## Homo sapiens CT45A2 – Cancer/testis antigen family 45 member A2

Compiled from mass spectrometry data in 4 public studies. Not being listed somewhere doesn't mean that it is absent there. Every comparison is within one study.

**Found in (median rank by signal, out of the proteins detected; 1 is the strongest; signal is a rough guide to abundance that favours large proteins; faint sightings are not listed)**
  K029A cells; no. 3100 of 6300 (1 study)
  BT-20 cells; no. 3900 of 8100 (1 study)

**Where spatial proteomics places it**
  nucleus; U2OS cells

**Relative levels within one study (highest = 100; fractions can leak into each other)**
  SUM185PE cells 100, MDA-MB-231 cells 9, MDA-MB-468 cells 8, BT-549 cells 8, down to HCC2157 cells 7